TG 20:5_38:4

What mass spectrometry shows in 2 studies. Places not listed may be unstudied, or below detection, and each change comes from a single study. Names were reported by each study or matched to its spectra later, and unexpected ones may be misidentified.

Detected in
liver (Mus musculus) | 1 study
liver tumor (Mus musculus) | 1 study

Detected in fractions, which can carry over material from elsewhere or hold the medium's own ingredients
SH-SY5Y cells, endolysosomes (Homo sapiens) | 1 study

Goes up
high fat diet vs control diet, both PBS injected, in liver of adult male C57BL/6N mice: 5.4x (n=4)